Pseudomonas putida PP_0134 (BON domain-containing protein) [Q88RJ5]

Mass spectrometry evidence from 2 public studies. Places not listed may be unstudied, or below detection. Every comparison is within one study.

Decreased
- Pseudomonas putida KT2440 cells; 0.5 uM PQQ vs DMSO, start-phase culture: 1.7-fold (n=4)
- Pseudomonas putida KT2440 cells; 50 uM PQQ vs DMSO, start-phase culture: 2.3-fold (n=4)
- rhamnolipid-producing Pseudomonas putida JAG1 (KT2440 derivative) cells grown in M9 mineral medium; acetate vs glucose as sole carbon source: 2.2-fold (n=5)